== gly-11 Putative polypeptide N-acetylgalactosaminyltransferase 11, Caenorhabditis elegans ==

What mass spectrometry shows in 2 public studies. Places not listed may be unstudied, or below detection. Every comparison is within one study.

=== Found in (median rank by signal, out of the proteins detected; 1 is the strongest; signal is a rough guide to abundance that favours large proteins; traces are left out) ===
* whole body: no. 3600 of 5300 (1 study)
* L4 larva: no. 4000 of 6000 (1 study)

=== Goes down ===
* 1-day-old adult Caenorhabditis elegans wild-type worms | cisplatin (300 ug/ml, 6 h) vs untreated | 1.7× (n=4)
* 1-day-old adult Caenorhabditis elegans sek-1 mutant worms | cisplatin (300 ug/ml, 6 h) vs untreated, in sek-1 mutants | 1.3× (n=4)